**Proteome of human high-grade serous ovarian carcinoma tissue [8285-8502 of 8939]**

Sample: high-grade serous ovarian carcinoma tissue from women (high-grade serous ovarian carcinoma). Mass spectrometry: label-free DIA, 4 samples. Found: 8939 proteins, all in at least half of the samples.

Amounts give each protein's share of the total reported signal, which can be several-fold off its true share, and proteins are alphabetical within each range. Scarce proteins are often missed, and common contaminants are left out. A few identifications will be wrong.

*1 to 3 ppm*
- ATP-binding cassette sub-family D member 2 (ABCD2)
- Tyrosine-protein kinase ABL2 (ABL2)
- BRCA1-A complex subunit Abraxas 1 (ABRAXAS1)
- Disintegrin and metalloproteinase domain-containing protein 28 (ADAM28)
- Ankyrin repeat domain-containing protein 46 (ANKRD46)
- Androgen receptor (AR)
- Cyclic AMP-dependent transcription factor ATF-6 alpha (ATF6)
- Sodium/potassium-transporting ATPase subunit alpha-3 (ATP1A3)
- Beta-1,3-galactosyltransferase 6 (B3GALT6)
- B9 domain-containing protein 2 (B9D2)
- RecQ-like DNA helicase BLM (BLM)
- Bridge-like lipid transfer protein family member 3B (BLTP3B)
- Bcl-2-related ovarian killer protein (BOK)
- Bactericidal permeability-increasing protein (BPI)
- BTB/POZ domain-containing protein 9 (BTBD9)
- Protein C1orf43 (C1orf43)
- Guanine nucleotide exchange factor C9orf72 (C9orf72)
- Carbonic anhydrase 14 (CA14)
- Calcium homeostasis modulator protein 6 (CALHM6)
- Calpain-6 (CAPN6)
- Coiled-coil domain-containing protein 120 (CCDC120)
- G1/S-specific cyclin-E1 (CCNE1)
- CMRF35-like molecule 8 (CD300A)
- Myeloid cell surface antigen CD33 (CD33)
- Leukocyte antigen CD37 (CD37)
- Bile salt-activated lipase (CEL)
- Centrosomal protein of 68 kDa (CEP68)
- Cilia- and flagella-associated protein 410 (CFAP410)
- Chromodomain-helicase-DNA-binding protein 6 (CHD6)
- Creatine kinase M-type (CKM)
- Carboxypeptidase Z (CPZ)
- Cysteine-rich motor neuron 1 protein (CRIM1)
- Cysteine-rich secretory protein 3 (CRISP3)
- Cardiolipin synthase (CMP-forming) (CRLS1)
- Cathepsin K (CTSK)
- Cathepsin O (CTSO)
- Cullin-9 (CUL9)
- DCN1-like protein 4 (DCUN1D4)
- Phospholipase DDHD1 (DDHD1)
- ATP-dependent DNA helicase DDX11 (DDX11)
- Dynamin-binding protein (DNMBP)
- Dipeptidase 3 (DPEP3)
- Dual specificity protein phosphatase 14 (DUSP14)
- Dual specificity protein phosphatase 6 (DUSP6)
- Dual specificity tyrosine-phosphorylation-regulated kinase 1B (DYRK1B)
- Endothelin-1 receptor (EDNRA)
- Erythroid differentiation-related factor 1 (EDRF1)
- ELAV-like protein 2 (ELAVL2)
- Ectonucleoside triphosphate diphosphohydrolase 6 (ENTPD6)
- Endosome-associated-trafficking regulator 1 (ENTR1)
- Ephrin type-A receptor 4 (EPHA4)
- Splicing factor ESS-2 homolog (ESS2)
- ETS translocation variant 3 (ETV3)
- Protein eva-1 homolog B (EVA1B)
- Protein eva-1 homolog C (EVA1C)
- Fatty-acid amide hydrolase 2 (FAAH2)
- Fatty acid-binding protein, adipocyte (FABP4)
- Protein FAM13A (FAM13A)
- Protein FAM185A (FAM185A)
- Protein FAM83D (FAM83D)
- F-box DNA helicase 1 (FBH1)
- F-box/LRR-repeat protein 17 (FBXL17)
- F-box/LRR-repeat protein 6 (FBXL6)
- F-box only protein 28 (FBXO28)
- FYVE, RhoGEF and PH domain-containing protein 1 (FGD1)
- FHF complex subunit HOOK-interacting protein 1B (FHIP1B)
- Flavin-containing monooxygenase 3 (FMO3)
- Protein c-Fos (FOS)
- FSD1-like protein (FSD1L)
- Gigaxonin (GAN)
- Granule associated Rac and RHOG effector protein 1 (GARRE1)
- Growth arrest-specific protein 7 (GAS7)
- Guanine deaminase (GDA)
- Lysophospholipase D GDPD1 (GDPD1)
- Glycosyltransferase 8 domain-containing protein 2 (GLT8D2)
- RAB6-interacting golgin (GORAB)
- Vasculin-like protein 1 (GPBP1L1)
- G protein-regulated inducer of neurite outgrowth 3 (GPRIN3)
- Transcription factor IIIA (GTF3A)
- HAUS augmin-like complex subunit 7 (HAUS7)
- Host cell factor 2 (HCFC2)
- Homer protein homolog 2 (HOMER2)
- Homeobox and leucine zipper protein Homez (HOMEZ)
- 15-hydroxyprostaglandin dehydrogenase [NAD(+)] (HPGD)
- 11-beta-hydroxysteroid dehydrogenase 1 (HSD11B1)
- Inhibitor of Bruton tyrosine kinase (IBTK)
- Islet cell autoantigen 1 (ICA1)
- Insulin-like growth factor-binding protein 6 (IGFBP6)
- DNA-binding protein SMUBP-2 (IGHMBP2)
- Immunoglobulin lambda variable 6-57 (IGLV6-57)
- BTB/POZ domain-containing protein KCTD9 (KCTD9)
- Lysine-specific demethylase 2B (KDM2B)
- Lysine-specific demethylase 5B (KDM5B)
- Importin subunit alpha-6 (KPNA5)
- Laminin subunit gamma-3 (LAMC3)
- Serine/threonine-protein kinase LATS1 (LATS1)
- Leucine-rich repeat-containing G-protein coupled receptor 4 (LGR4)
- LIM and senescent cell antigen-like-containing domain protein 2 (LIMS2)
- LIX1-like protein (LIX1L)
- G-protein coupled receptor-associated protein LMBRD2 (LMBRD2)
- LON peptidase N-terminal domain and RING finger protein 2 (LONRF2)
- Lipoprotein lipase (LPL)
- Leucine-rich repeat-containing protein 42 (LRRC42)
- Leucine-rich repeat transmembrane neuronal protein 1 (LRRTM1)
- Leucine-zipper-like transcriptional regulator 1 (LZTR1)
- Leucine zipper putative tumor suppressor 2 (LZTS2)
- Leucine zipper putative tumor suppressor 3 (LZTS3)
- Microspherule protein 1 (MCRS1)
- Histidine protein methyltransferase 1 homolog (METTL18)
- Mitoguardin 1 (MIGA1)
- Mitoguardin 2 (MIGA2)
- MIT domain-containing protein 1 (MITD1)
- Max-like protein X (MLX)
- Stromelysin-3 (MMP11)
- MOB kinase activator 3C (MOB3C)
- DBH-like monooxygenase protein 1 (MOXD1)
- Mitochondrial fission regulator 1 (MTFR1)
- Mitochondrial ribosome-associated GTPase 2 (MTG2)
- Peptide chain release factor 1-like, mitochondrial (MTRF1L)
- Myc target protein 1 (MYCT1)
- Myoneurin (MYNN)
- Myomesin-1 (MYOM1)
- N-alpha-acetyltransferase 80 (NAA80)
- Condensin-2 complex subunit H2 (NCAPH2)
- Nuclear receptor coactivator 1 (NCOA1)
- Neuronal growth regulator 1 (NEGR1)
- Endonuclease 8-like 2 (NEIL2)
- Serine/threonine-protein kinase Nek4 (NEK4)
- NF-kappa-B inhibitor-like protein 1 (NFKBIL1)
- Serine/threonine-protein kinase NIM1 (NIM1K)
- RNA-binding protein Nova-1 (NOVA1)
- Nephrocystin-1 (NPHP1)
- Nuclear receptor subfamily 4immunitygroup A member 1 (NR4A1)
- tRNA (cytosine(34)-C(5))-methyltransferase, mitochondrial (NSUN3)
- Outer dynein arm-docking complex subunit 4 (ODAD4)
- Poly(A) polymerase gamma (PAPOLG)
- Poly [ADP-ribose] polymerase 2 (PARP2)
- Paired box protein Pax-7 (PAX7)
- Platelet-derived growth factor receptor alpha (PDGFRA)
- Peptidoglycan recognition protein 1 (PGLYRP1)
- Polyhomeotic-like protein 1 (PHC1)
- E3 SUMO-protein ligase PIAS4 (PIAS4)
- PIN2/TERF1-interacting telomerase inhibitor 1 (PINX1)
- Phospholipase A2, membrane associated (PLA2G2A)
- Pleckstrin homology domain-containing family G member 4B (PLEKHG4B)
- Pleckstrin homology domain-containing family O member 1 (PLEKHO1)
- Plexin domain-containing protein 1 (PLXDC1)
- DNA polymerase epsilon subunit 2 (POLE2)
- Protein phosphatase 1 regulatory subunit 3D (PPP1R3D)
- Phosphatidylinositol 3,4,5-trisphosphate-dependent Rac exchanger 2 protein (PREX2)
- Serine/threonine-protein kinase D3 (PRKD3)
- Protein arginine N-methyltransferase 7 (PRMT7)
- Rab11 family-interacting protein 2 (RAB11FIP2)
- Ras-related protein Rab-17 (RAB17)
- Rab-3A-interacting protein (RAB3IP)
- Ran guanine nucleotide release factor (RANGRF)
- Rap guanine nucleotide exchange factor 2 (RAPGEF2)
- RNA-binding protein with multiple splicing 2 (RBPMS2)
- RING finger and CHY zinc finger domain-containing protein 1 (RCHY1)
- Refilin-A (RFLNA)
- Syndecan-3 (SDC3)
- SEC14-like protein 1 (SEC14L1)
- L-selectin (SELL)
- SH2B adapter protein 2 (SH2B2)
- SH2 domain-containing protein 3A (SH2D3A)
- SH3 and PX domain-containing protein 2A (SH3PXD2A)
- S-phase kinase-associated protein 2 (SKP2)
- Solute carrier family 23 member 2 (SLC23A2)
- Kidney mitochondrial carrier protein 1 (SLC25A30)
- Solute carrier family 49 member 4 (SLC49A4)
- Large neutral amino acids transporter small subunit 2 (SLC7A8)
- Solute carrier organic anion transporter family member 3A1 (SLCO3A1)
- Guanine nucleotide exchange protein SMCR8 (SMCR8)
- Small integral membrane protein 13 (SMIM13)
- Small integral membrane protein 22 (SMIM22)
- Sorting nexin-19 (SNX19)
- Sorting nexin-21 (SNX21)
- Transcription factor Sp4 (SP4)
- Sphingosine kinase 1 (SPHK1)
- Sprouty-related, EVH1 domain-containing protein 1 (SPRED1)
- SPRY domain-containing protein 3 (SPRYD3)
- Single-stranded DNA-binding protein 4 (SSBP4)
- StAR-related lipid transfer protein 13 (STARD13)
- Succinyl-CoA:glutarate CoA-transferase (SUGCT)
- Sushi, von Willebrand factor type A, EGF and pentraxin domain-containing protein 1 (SVEP1)
- TGF-beta-activated kinase 1 and MAP3K7-binding protein 2 (TAB2)
- TATA box-binding protein-associated factor RNA polymerase I subunit C (TAF1C)
- TAF5-like RNA polymerase II p300/CBP-associated factor-associated factor 65 kDa subunit 5L (TAF5L)
- Transport and Golgi organization protein 6 homolog (TANGO6)
- Transcription elongation factor A protein-like 5 (TCEAL5)
- Transcription elongation factor A protein-like 9 (TCEAL9)
- AP-4 complex accessory subunit Tepsin (TEPSIN)
- Transcription factor AP-2-alpha (TFAP2A)
- Trefoil factor 3 (TFF3)
- Transmembrane protein 100 (TMEM100)
- Transmembrane protein 134 (TMEM134)
- Transmembrane protein 141 (TMEM141)
- Protein O-mannosyl-transferase TMEM260 (TMEM260)
- Thiamine pyrophosphokinase 1 (TPK1)
- Trafficking protein particle complex subunit 14 (TRAPPC14)
- tRNA (uracil-5-)-methyltransferase homolog B (TRMT2B)
- 18S rRNA aminocarboxypropyltransferase (TSR3)
- Peroxisomal leader peptide-processing protease (TYSND1)
- Ubiquitin carboxyl-terminal hydrolase 54 (USP54)
- Very low-density lipoprotein receptor (VLDLR)
- Protein Wnt-5a (WNT5A)
- Y-box-binding protein 2 (YBX2)
- Transcription factor YY2 (YY2)
- Zinc finger and BTB domain-containing protein 43 (ZBTB43)
- Zinc finger and BTB domain-containing protein 7B (ZBTB7B)
- Zinc finger CCCH domain-containing protein 6 (ZC3H6)
- Zinc finger CCHC domain-containing protein 9 (ZCCHC9)
- Zinc finger protein 64 (ZFP64)
- Zinc finger protein with KRAB and SCAN domains 1 (ZKSCAN1)
- Zinc finger protein 268 (ZNF268)
- Zinc finger protein 362 (ZNF362)
- E3 SUMO-protein ligase ZNF451 (ZNF451)
- Zinc finger protein 691 (ZNF691)